## Ythdf2 (YTH domain-containing family protein 2) in Mus musculus [Q91YT7]

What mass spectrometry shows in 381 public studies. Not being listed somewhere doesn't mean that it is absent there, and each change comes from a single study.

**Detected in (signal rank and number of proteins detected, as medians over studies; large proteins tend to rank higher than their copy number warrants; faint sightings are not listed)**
* mini-oocytes: no. 230 of 6000 (1 study)
* bone marrow inflammatory monocytes: no. 450 of 6700 (1 study)
* spermatocytes: no. 540 of 7000 (1 study)
* E0771 cells: no. 640 of 6000 (1 study)
* blood progenitor cells: no. 930 of 8300 (1 study)
* MutuDC cells: no. 930 of 6400 (1 study)
* Th2 cells: no. 1000 of 7200 (2 studies, 910 to 1100)
* neural stem cells: no. 760 of 4000 (3 studies, 760 to 2500)
* head: no. 930 of 5800 (1 study)
* oocytes: no. 760 of 3600 (4 studies, 470 to 1200)
* Hoxb8 progenitor cells: no. 880 of 4800 (1 study)
* neocortex: no. 950 of 5100 (1 study)
* spinal cord neural stem cells: no. 980 of 5400 (1 study)
* IMG microglial cells: no. 1200 of 7700 (2 studies, 1100 to 1400)
* CGR8 cells: no. 1100 of 6000 (1 study)
* lung adenocarcinoma cells: no. 1100 of 5500 (1 study)
* Pfa1 embryonic fibroblasts: no. 650 of 1900 (1 study)
* BV-2 cells: no. 1200 of 6200 (3 studies, 850 to 2300)
* pluripotent stem cells: no. 1300 of 7000 (1 study)
* spermatogonia: no. 1200 of 5900 (2 studies, 640 to 1800)
* activated splenocytes: no. 1200 of 5000 (1 study)
* cortical cultures: no. 890 of 2700 (2 studies, 540 to 1200)
* Neuro-2a cells: no. 1400 of 6900 (3 studies, 1300 to 2000)
* MH22a cells: no. 1400 of 6300 (1 study)
* embryonic stem cells: no. 1200 of 5000 (24 studies, middle half 1000 to 1600)
* gastruloids: no. 1300 of 5000 (1 study)
* ovary: no. 1600 of 7900 (1 study)
* full-grown oocytes: no. 1000 of 3200 (2 studies, 830 to 1300)
* neuroblastoma tumor: no. 1700 of 8200 (2 studies, 1200 to 2200)
* Ba/F3 cells: no. 1300 of 4900 (3 studies, 1000 to 1300)
* retinal progenitor cells: no. 1300 of 4700 (1 study)
* embryonic cerebral cortex: no. 1500 of 6200 (2 studies, 1400 to 1600)
* spinal cord stem cell cultures: no. 1300 of 4900 (1 study)
* NSC-34 cells: no. 1500 of 6300 (1 study)
* morula: no. 1100 of 3300 (3 studies, 900 to 1200)
* MPC3 cells: no. 980 of 2500 (1 study)
* hematopoietic progenitor cells: no. 1600 of 6600 (1 study)
* preCFU-E bone marrow progenitors: no. 1400 of 4400 (1 study)
* lymph node T cells: no. 1700 of 7000 (1 study)
* blastocyst: no. 1400 of 4300 (4 studies, 900 to 1700)
* neural progenitor cells: no. 1400 of 4600 (2 studies, 1000 to 1800)
* CD4+ T cells: no. 1800 of 7100 (7 studies, 1100 to 3400)
* posterior presomitic mesoderm: no. 1800 of 7400 (1 study)
* muscle satellite cells: no. 1100 of 2700 (1 study)
* CD8+ T cells: no. 1800 of 6500 (14 studies, middle half 1300 to 2100)
* LM3 cells: no. 1700 of 5800 (1 study)
* somites: no. 1900 of 7500 (1 study)
* anterior presomitic mesoderm: no. 1900 of 7500 (1 study)
* colon (Mus musculus with Citrobacter rodentium): no. 1500 of 4700 (1 study)
* cytotoxic T cells: no. 1800 of 6600 (5 studies, 1100 to 2400)
* spinal cord macrophages: no. 2100 of 8400 (1 study)
* embryonic fibroblasts: no. 1800 of 5900 (22 studies, middle half 1500 to 2500)
* 8-cell embryo: no. 1400 of 3900 (2 studies, 1300 to 1600)
* cortical cultures (Mus musculus with Human alphaherpesvirus 1): no. 1500 of 4100 (1 study)
* cancer-associated fibroblasts: no. 1700 of 5500 (1 study)
* NCU10K cells: no. 1400 of 3600 (1 study)
* leukemia stem cells: no. 1800 of 6100 (2 studies, 1500 to 2100)
* B cells: no. 1800 of 6000 (3 studies, 1800 to 3000)
* BMA3.1A7 cells: no. 1800 of 5500 (1 study)
* Hoxb8-derived macrophages: no. 1700 of 5100 (2 studies, 1600 to 1800)
* Hoxb8-FL cells: no. 1200 of 2600 (1 study)
* natural killer cells: no. 1600 of 4600 (2 studies, 1300 to 1900)
* primary myoblasts: no. 1700 of 5000 (2 studies, 1400 to 2000)
* GT1-7 cells: no. 1500 of 3700 (1 study)
* pre-B cells: no. 1300 of 3000 (2 studies, 960 to 1700)
* pancreatic cancer organoids: no. 1800 of 5100 (1 study)
* liver sinusoidal endothelial cells: no. 2000 of 6500 (1 study)
* CLU177 cells: no. 1600 of 4100 (1 study)
* mammary tumor cells: no. 1300 of 2700 (1 study)
* N9 microglia: no. 2000 of 6300 (1 study)
* AML cells: no. 1900 of 5600 (1 study)
* type II pneumocytes: no. 1000 of 1600 (1 study)
* Pfa1 cells: no. 1700 of 4100 (1 study)
* thymus: no. 2300 of 7800 (3 studies, 2000 to 4600)
* cortical projection neurons: no. 1000 of 1400 (1 study)
* NIH-3T3 cells: no. 2100 of 6200 (4 studies, 1200 to 2900)
* T cells: no. 2100 of 6100 (3 studies, 1600 to 2400)
* round spermatids: no. 2100 of 6100 (2 studies, 730 to 3400)
* pancreatic islets: no. 2500 of 8500 (2 studies, 1700 to 3300)
* osteoclasts: no. 1600 of 3400 (1 study)
* RAW264.7 cells: no. 1900 of 5100 (4 studies, 1400 to 2800)
* intestinal organoids: no. 1900 of 4600 (3 studies, 1500 to 3800)
* bone marrow neutrophils: no. 1800 of 4200 (1 study)
* cultured hippocampal neurons: no. 1800 of 4400 (1 study)
* kidney medullary cells: no. 1800 of 4200 (1 study)
* kidney abscess (Mus musculus with Staphylococcus aureus): no. 1300 of 2100 (1 study)
* embryo: no. 2000 of 5400 (2 studies, 1100 to 3000)
* T-cell blasts: no. 1800 of 4100 (1 study)
* Paneth cells: no. 1900 of 4600 (1 study)
* microglia: no. 2300 of 6300 (7 studies, 1500 to 4100)
* activated T cells: no. 1400 of 2300 (1 study)
* pericytes: no. 2000 of 5000 (1 study)
* RIL-175 cells: no. 1300 of 1900 (1 study)
* activated CD4+ T cells: no. 2000 of 4600 (2 studies, 1600 to 2400)
* Paneth cells (Mus musculus with Salmonella enterica): no. 2000 of 4600 (1 study)
* activated B cells: no. 2600 of 7800 (2 studies, 1600 to 3600)
* renal proximal tubule cells: no. 1300 of 2000 (1 study)
* bone marrow-derived macrophages: no. 2400 of 6300 (6 studies, 1800 to 3300)
* calvarial osteoblasts: no. 2100 of 4800 (1 study)
* marginal zone B cells: no. 2100 of 4900 (1 study)
* splenic marginal zone B cells: no. 2100 of 4900 (1 study)
* cerebellum: no. 2400 of 6600 (3 studies, 1700 to 4800)
* immortalized bone marrow-derived macrophages: no. 2200 of 5100 (3 studies, 660 to 2400)
* hippocampus: no. 2500 of 6600 (7 studies, 1700 to 4900)
* preMegE bone marrow progenitors: no. 2000 of 4200 (1 study)
* hippocampal neurons: no. 2700 of 8000 (1 study)
* oocytes and preimplantation embryos: no. 1600 of 2600 (1 study)
* bone marrow monocytes: no. 2000 of 4100 (1 study)
* Hoxb8-derived neutrophils: no. 2000 of 3900 (1 study)
* pancreatic epithelial cells: no. 2300 of 5400 (1 study)
* B16-F10 cells: no. 2700 of 7400 (1 study)
* Hepa 1-6 cells: no. 2800 of 7800 (1 study)
* J774A.1 cells: no. 2400 of 5900 (1 study)
* muscle stem cells: no. 2400 of 5900 (2 studies, 1600 to 3300)
* kidney glomerulus: no. 3000 of 8800 (1 study)
* cortical neurons: no. 2500 of 6000 (5 studies, 880 to 3500)
* embryo head: no. 2800 of 7400 (1 study)
* cultured microglia: no. 2700 of 7000 (1 study)
* primary hepatocytes: no. 2300 of 4900 (2 studies, 2000 to 2500)
* naive CD4+ T cells: no. 2000 of 3800 (3 studies, 1800 to 2100)
* lineage-negative bone marrow cells: no. 2100 of 4000 (1 study)
* RAW264.7 cells (Mus musculus with Streptococcus suis): no. 1700 of 2800 (1 study)
* cerebral cortex: no. 2700 of 6700 (6 studies, 990 to 3500)
* immortalized macrophages: no. 2300 of 4900 (1 study)
* colon: no. 2900 of 7500 (3 studies, 2300 to 4500)
* mIMCD-3 cells: no. 2400 of 5100 (2 studies, 1900 to 2800)
* pancreatic cancer cells: no. 2800 of 7100 (1 study)
* testis: no. 3000 of 7800 (4 studies, 1600 to 3800)
* C2C12 cells: no. 2600 of 6100 (2 studies, 2200 to 3100)
* MEF cells: no. 2400 of 5100 (1 study)
* colon epithelium (Mus musculus with Citrobacter rodentium): no. 2700 of 6300 (1 study)
* macrophages: no. 2500 of 5500 (2 studies, 2100 to 3000)
* AML12 cells: no. 2600 of 5600 (2 studies, 2000 to 3200)
* peritoneal exudate cells: no. 2400 of 4700 (1 study)
* LLC cells: no. 2600 of 5500 (1 study)
* granulosa cells: no. 2000 of 3200 (1 study)
* fibroblasts: no. 2800 of 6400 (2 studies, 1600 to 4100)
* small cell lung cancer cells: no. 2700 of 5700 (1 study)
* retina: no. 3000 of 7300 (3 studies, 2400 to 4500)
* B16 cells: no. 2700 of 5600 (1 study)
* cortico-hippocampal neurons: no. 2300 of 4000 (1 study)
* late 2-cell embryo: no. 2600 of 5200 (2 studies, 2200 to 3100)
* fetal liver HSPCs: no. 2300 of 3800 (1 study)
* lung tumor: no. 2600 of 5000 (2 studies, 2000 to 3300)
* colon epithelial cells: no. 3100 of 6800 (3 studies, 1700 to 3600)
* peritoneal mast cells: no. 2600 of 4700 (1 study)
* intestine: no. 2500 of 4500 (1 study)
* ML-1 cells: no. 3200 of 7000 (1 study)
* γδT17 cells: no. 3000 of 6100 (1 study)
* MII oocytes: no. 2800 of 5200 (2 studies, 2500 to 3100)
* tenocytes: no. 3000 of 6200 (1 study)
* peritoneal macrophages: no. 3200 of 6800 (1 study)
* spleen: no. 3500 of 7900 (6 studies, 1800 to 4900)
* MIN6 cells: no. 3600 of 8300 (1 study)
* hepatocytes: no. 3400 of 7600 (3 studies, 2100 to 5300)
* spleen B cells: no. 3000 of 5900 (2 studies, 2800 to 3300)
* cortex: no. 2600 of 4200 (1 study)
* spleen T cells: no. 2300 of 3300 (1 study)
* cardiac outflow tract: no. 3200 of 6200 (1 study)
* small intestine: no. 3400 of 6900 (1 study)
* late 1-cell embryo: no. 2900 of 5200 (2 studies, 2700 to 3200)
* Th17 cells: no. 2700 of 4600 (2 studies, 2000 to 3500)
* neural retina: no. 3200 of 6200 (2 studies, 2600 to 3800)
* induced regulatory T cells: no. 2500 of 3800 (1 study)
* reprogrammed hepatocytes: no. 2500 of 3800 (1 study)
* pancreas: no. 3500 of 7400 (2 studies, 2500 to 4600)
* mast cells: no. 3400 of 6600 (1 study)
* thoracic aorta: no. 3700 of 7900 (1 study)
* cortical astrocytes: no. 3400 of 6500 (1 study)
* gastric epithelial cells: no. 2900 of 4400 (1 study)
* cecum: no. 2800 of 4200 (1 study)
* gonadal white adipocytes: no. 3800 of 7600 (1 study)
* brown adipose tissue: no. 3700 of 7000 (2 studies, 3000 to 4400)
* forebrain excitatory neurons: no. 3000 of 4700 (1 study)
* bone marrow pro/pre-B cells: no. 2900 of 4200 (1 study)
* liver: no. 3700 of 6500 (23 studies, middle half 2700 to 4100)
* dentate gyrus: no. 3100 of 4700 (1 study)
* thalamus: no. 4300 of 8800 (1 study)
* epididymal white adipose tissue: no. 3200 of 4800 (1 study)
* heart left ventricle: no. 3300 of 5100 (1 study)
* splenic red pulp macrophages: no. 3800 of 6400 (1 study)
* bEnd.3 cells: no. 3500 of 5300 (2 studies, 3300 to 3600)
* kidney: no. 3900 of 6700 (6 studies, 2300 to 5300)
* lung: no. 3800 of 6300 (3 studies, 2900 to 4400)
* podocytes: no. 4200 of 7400 (1 study)
* striatum: no. 3900 of 6500 (5 studies, 1900 to 5500)
* glomerulus: no. 4200 of 7400 (2 studies, 3400 to 4900)
* left ventricle: no. 3400 of 4900 (1 study)
* primary neurons: no. 4700 of 9200 (1 study)
* brain: no. 4100 of 6900 (13 studies, middle half 2900 to 4700)
* kidney tubules: no. 3700 of 5600 (1 study)
* forebrain: no. 4300 of 7600 (1 study)
* left atrium: no. 3700 of 5500 (1 study)
* cardiomyocytes: no. 3700 of 5500 (1 study)
* astrocytes: no. 4200 of 6800 (2 studies, 3900 to 4500)
* heart: no. 3900 of 5900 (1 study)
* stomach: no. 4500 of 7700 (1 study)
* prefrontal cortex: no. 3900 of 5600 (2 studies, 3500 to 4300)
* visceral adipose tissue: no. 4900 of 8700 (1 study)
* femur: no. 4100 of 6200 (1 study)
* hepatoma cells: no. 5000 of 8600 (1 study)
* ileum: no. 4200 of 6100 (1 study)
* subcutaneous adipose tissue: no. 5200 of 8700 (1 study)
* lung fibroblasts: no. 4900 of 7100 (1 study)

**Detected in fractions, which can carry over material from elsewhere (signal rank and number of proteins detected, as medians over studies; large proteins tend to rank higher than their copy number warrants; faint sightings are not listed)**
* frontal cortex, synaptosomes: no. 340 of 3000 (1 study)
* J774 macrophages, light membranes: no. 470 of 3100 (1 study)
* neocortex, polysomes: no. 480 of 2000 (1 study)
* embryonic stem cells, mitotic chromosomes: no. 600 of 3100 (1 study)
* leptotene/zygotene spermatocytes, chromatin: no. 450 of 1700 (1 study)
* cortical cultures, culture medium: no. 710 of 2500 (1 study)
* cortical cultures, culture medium (Mus musculus with Human alphaherpesvirus 1): no. 760 of 2600 (1 study)
* stem cells, chromatin: no. 1100 of 4600 (1 study)
* embryonic stem cells, nucleus: no. 1400 of 6700 (1 study)
* C2C12 cells, cytoplasm: no. 1600 of 6900 (1 study)
* bone marrow, cytoplasm: no. 1600 of 7300 (1 study)
* kidney, nuclear extract: no. 1700 of 7200 (1 study)
* lung, nuclear extract: no. 1900 of 7400 (1 study)
* liver, nuclear extract: no. 1900 of 6500 (1 study)
* cerebral cortex, cytosol: no. 2200 of 8200 (1 study)

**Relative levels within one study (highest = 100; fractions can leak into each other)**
* blastocyst 100, morula 75, 8-cell embryo 73, 4-cell embryo 41, down to late 1-cell embryo 21
* microglia 100, BV-2 cells 78, cultured microglia 46
* fractions of neural stem cells: cytosol 100, whole 74, nucleus 21

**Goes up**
* 8-cell embryo vs 4-cell embryo — mouse oocytes and preimplantation embryos — 1.6× (n=3)
* LPS + IL-4 stimulation vs naive — primary B cells from mouse lymph nodes, activated in culture — 1.9× (n=3)
* activated vs naive — primary B cells from mouse lymph nodes — 2.7× (n=3)
* LPS and IL-4 (24 h) vs naive — CD19+ B cells sorted from lymph nodes of adult C57BL/6 mice — 2.8× (n=3)
* anti-CD40 (40 h) vs naive — B cells purified from lymph nodes of adult C57BL/6 mice — 1.7× (n=3)
* anti-CD40 + IL-4 (40 h) vs naive — B cells purified from lymph nodes of adult C57BL/6 mice — 2.6× (n=3)
* anti-IgM (40 h) vs naive — B cells purified from lymph nodes of adult C57BL/6 mice — 2.4× (n=3)
* anti-IgM + anti-CD40 (40 h) vs naive — B cells purified from lymph nodes of adult C57BL/6 mice — 2.5× (n=3); this study has 2 more such comparisons
* CD3/CD28 activation for 48 h vs non-stimulated, empty vector — primary CD4+ T cells from mice transduced with an empty vector — 1.5× (n=4)
* Ant2 knockout vs wild type — CD8 T cells from spleen of mice — quantified only in Ant2 knockout (n=5)
* CD3/CD28 stimulation for 48 h vs not stimulated, Foxk1 knockout — CD8+ T cells from wild-type mice — 2.6× (n=4)
* wild-type C. rodentium-attached cells (6 dpi) vs uninfected — EpCAM+ colonic epithelial cells sorted from distal colon of C57BL/6 mice — 1.6× (n=3)
* CRM12 C. rodentium-attached cells (6 dpi) vs uninfected — EpCAM+ colonic epithelial cells sorted from distal colon of C57BL/6 mice — 1.6× (n=3)
* C. rodentium-attached vs non-attached cells, CRM12 infection at 6 dpi — EpCAM+ colonic epithelial cells sorted from distal colon of C57BL/6 mice — 1.3× (n=3)
* wild-type Citrobacter rodentium infection vs uninfected — intestinal epithelial cells isolated from the colon of mice — 1.3× (n=2)
* ischemia-reperfusion injury vs sham, both on control diet — kidney of male mice — 1.5× (n=3)
* hepatocyte-specific Atg7 knockout vs control — cytoplasmic fraction of livers from 3-month-old C57BL/6 mice — 2.2×
* 4F mini-oocytes (day 21) vs in vivo fully grown oocytes — oocyte-like cells (mini-oocytes) induced in culture from mouse embryonic stem cells vs fully grown oocytes collected from ovaries of mice — 3.9× (n=3)
* 8F mini-oocytes (day 21) vs in vivo fully grown oocytes — oocyte-like cells (mini-oocytes) induced in culture from mouse embryonic stem cells vs fully grown oocytes collected from ovaries of mice — 2.4× (n=3)
* 24 h activation with anti-CD3/CD28 vs resting, young mice — naive CD4+ T cells purified from spleens of mice — 2.8× (n=3)
* valinomycin with oleic acid vs valinomycin alone — mouse NIH-3T3 fibroblasts — quantified only in Valinomycin + oleic acid (n=3)
* postnatal day 5 vs day 2 — oocytes isolated from mouse ovaries — 3× (n=6)

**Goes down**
* trametinib plus nintedanib (3 days) vs untreated — secreted proteins in concentrated culture supernatant of mouse 9091 pancreatic cancer cells — 2× (n=3)
* trametinib plus nintedanib (7 days) vs untreated — secreted proteins in concentrated culture supernatant of mouse 9091 pancreatic cancer cells — 1.9× (n=3)
* TLR9 ligand added vs none, in wild-type B cells stimulated with anti-IgM and anti-CD40 — splenic CD23+ B cells from mice, purified and stimulated in vitro — 1.4× (n=4)
* quizartinib (24 h) vs untreated — mouse Ba/F3 cells expressing FLT3-ITD with the insertion in the juxtamembrane domain — 1.9× (n=4)
* 4 weeks vs 1 week of age — brain of C57BL/6J mice — 2.1× (n=9)
* CYLD-deficient vs wild-type, day 4 of reprogramming — mouse embryonic fibroblasts and early iPSC colonies during reprogramming with Yamanaka factors — 1.6× (n=3)
* day 4 neutrophils vs day 0 progenitors, control cells — neutrophils differentiated from mouse Hoxb8 cells for 4 days vs mouse Hoxb8 cell-derived progenitors, before differentiation — 2.7× (n=3)
* differentiated enterocyte-like state (Wnt inhibition with IWP-2) vs crypt-like state (Wnt stimulation with CHIR99021) — mini-gut organoids grown from mouse Lgr5+ intestinal stem cells in Matrigel — 1.9× (n=3)
* differentiated (Wnt inhibition, IWP-2) vs crypt-like (Wnt stimulation, CHIR99021) — mini-gut organoids grown in Matrigel from mouse Lgr5+ intestinal stem cells — 1.9× (n=3)
* 4 weeks vs 1 week of age — kidney of C57BL/6J mice — 1.8× (n=10)
* postnatal day 15 vs day 10 — oocytes isolated from mouse ovaries — 2.8× (n=6)
* postnatal day 21 vs day 15 — oocytes isolated from mouse ovaries — 1.5× (n=6)

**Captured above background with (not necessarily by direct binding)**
* Myc-BirA*-TRIM67 deltaRING pull-down vs Myc-BirA* alone — streptavidin pull-downs of biotinylated proteins from cultured mouse embryonic cortical neurons — 2.2× (n=2)
* Advillin-Cre TurboID vs Cre-negative control, both given biotin water — streptavidin pull-downs from L3-L5 dorsal root ganglia of adult mice fed biotin water — quantified only in TurboID neurons (n=8)
* BirA*-Roquin-1 pull-down vs BirA* alone — streptavidin pull-downs of BirA*-fusion proximity labeling in mouse embryonic fibroblasts (MEFs) — 91× (n=4)
* FLAG-Eif4a2 isoform 1 pull-down vs empty FLAG vector — anti-FLAG pull-downs from Eif4a2-knockout mouse embryonic stem cells — 16× (n=3)
* FLAG-Eif4a2 PTC pull-down vs empty FLAG vector — anti-FLAG pull-downs from Eif4a2-knockout mouse embryonic stem cells — 2.3× (n=3)
* TRF2 ChIP vs IgG ChIP — ChIP pull-downs of crosslinked chromatin from mouse R1E embryonic stem cells — 2.5× (n=4)
* BirA*-TRIP6 proximity labelling vs BirA* alone — streptavidin pull-downs of biotinylated proteins from mouse im-PSC-C2 pancreatic fibroblasts — quantified only in TRIP6 bait (n=3)
* wild-type SFPQ pull-down vs empty vector — co-immunoprecipitations from mouse N2A cells expressing HA-tagged human SFPQ variants or empty vector — 3.1× (n=4)
* altSFPQ pull-down vs empty vector — co-immunoprecipitations from mouse N2A cells expressing HA-tagged human SFPQ variants or empty vector — 3.4× (n=4)
* NLS-truncated SFPQ pull-down vs empty vector — co-immunoprecipitations from mouse N2A cells expressing HA-tagged human SFPQ variants or empty vector — 3.3× (n=4)
* wild-type SFPQ pull-down vs empty vector, both under oxidative stress — co-immunoprecipitations from mouse N2A cells expressing HA-tagged human SFPQ variants or empty vector — 2.5× (n=4); this study has 2 more such comparisons

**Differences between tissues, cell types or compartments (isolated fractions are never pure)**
* CD11b-high vs CD11b-low precursors, both from control mice — Mus musculus bone marrow monocytes — 1.6× lower (n=4)
* brain capillary fraction vs whole brain lysate — Mus musculus — 1.8× higher (n=4)
* GFP-positive interneurons vs GFP-negative cells, both sham — Mus musculus — 2.8× higher (n=6)
* RFP-positive vs reporter-negative cells — FACS-sorted cells from mouse embryonic stem cell-derived gastruloids — 1.6× lower (n=3)
* nucleus vs whole cell input — mouse neural stem cells — 3.1× lower (n=4)
* nucleus vs cytosol — mouse neural stem cells — 4.2× lower (n=4)
* preCFU-E vs preMegE, both wild type — Mus musculus — 1.8× higher (n=3)
* TIS vs parental cell lysate — Mus musculus T-cell blasts — 6.1× lower (n=3)
* exosomes vs parental cell lysate — Mus musculus T-cell blasts — 16× lower (n=3)
* TIS vs parental cell lysate — Mus musculus T-cell blasts — 28× lower (n=3)
* exosomes vs parental cell lysate — Mus musculus T-cell blasts — 2× lower (n=3)

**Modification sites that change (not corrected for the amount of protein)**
* S2 phosphorylation (Q91YT7): quizartinib (24 h) vs untreated — mouse Ba/F3 cells expressing FLT3-ITD with the insertion in the juxtamembrane domain — 1.9× lower (n=4)
* S2 phosphorylation (Q91YT7): high KCl (56 mM, 5 min) vs low KCl (5.6 mM, 5 min) — cultured hippocampal neurons from mouse embryos (DIV21) — 1.3× lower (n=4)
* S2 phosphorylation (Q91YT7): Fgfr2 lacking exon 18 overexpression vs GFP — mouse NMuMG mammary epithelial cells stably expressing the indicated construct — 1.8× higher (n=4)
* S39 phosphorylation (Q91YT7): insulin (100 nM, 10 min) vs no insulin, in control cells — mouse 3T3-L1 adipocytes differentiated in culture — 2.1× higher (n=6)
* S39 phosphorylation (Q91YT7): insulin (100 nM, 10 min) vs no insulin, in dexamethasone-treated cells — mouse 3T3-L1 adipocytes differentiated in culture — 3.5× higher (n=4)
* S39 phosphorylation (Q91YT7): insulin (100 nM, 10 min) vs no insulin, in MPQ-treated cells — mouse 3T3-L1 adipocytes differentiated in culture — 3× higher (n=4)
* S39 phosphorylation (Q91YT7): antimycin A vs untreated, both insulin-stimulated — mouse 3T3-L1 adipocytes differentiated in culture — 1.6× lower (n=4)
* S39 phosphorylation (Q91YT7): quizartinib (24 h) vs untreated — mouse Ba/F3 cells expressing FLT3-ITD with the insertion in the juxtamembrane domain — 3.1× lower (n=4)
* S39 phosphorylation (Q91YT7): quizartinib (24 h) vs untreated — mouse Ba/F3 cells expressing FLT3-ITD with the insertion in the tyrosine kinase domain — 2.8× lower (n=4)
* S39 phosphorylation (Q91YT7): HBSS starvation (1 h) vs fed DMEM, in ULK1-re-expressing cells — ULK1/ULK2 double knockout mouse embryonic fibroblasts — 1.6× lower (n=5)
* S39 phosphorylation (Q91YT7): etoposide (0.5 µM, 4 h) vs untreated — mouse embryonic stem cells grown in SILAC medium — 2× lower (n=2)
* S39 phosphorylation (Q91YT7): day 3 vs day 1 after plating, Erk1 R84H — mouse NIH3T3 cell clones stably expressing human Erk1 — 2× lower (n=3)
* S394 phosphorylation (Q9Y5A9): 4OHT induction of cRAF-ErT2 (2 h) vs non-induced, both with DMSO — Erk1-knockout, Erk2-null mouse embryonic stem cells expressing analogue-sensitive Erk2 Q103A and inducible cRAF-ErT2 — 1.7× lower (n=3)
* S4 phosphorylation (Q9Y5A9): 4OHT induction of cRAF-ErT2 (2 h) vs non-induced, both with DMSO — Erk1-knockout, Erk2-null mouse embryonic stem cells expressing analogue-sensitive Erk2 Q103A and inducible cRAF-ErT2 — 3.6× higher (n=3)
* S4 phosphorylation (Q9Y5A9): 1-NM-PP1 vs DMSO pretreatment, both with 4OHT induction — Erk1-knockout, Erk2-null mouse embryonic stem cells expressing analogue-sensitive Erk2 Q103A and inducible cRAF-ErT2 — 2.1× lower (n=3)
* S5 phosphorylation (Q9Y5A9): 4OHT induction of cRAF-ErT2 (2 h) vs non-induced, both with DMSO — Erk1-knockout, Erk2-null mouse embryonic stem cells expressing analogue-sensitive Erk2 Q103A and inducible cRAF-ErT2 — 3.5× higher (n=3)
* S5 phosphorylation (Q9Y5A9): 1-NM-PP1 vs DMSO pretreatment, both with 4OHT induction — Erk1-knockout, Erk2-null mouse embryonic stem cells expressing analogue-sensitive Erk2 Q103A and inducible cRAF-ErT2 — 2.1× lower (n=3)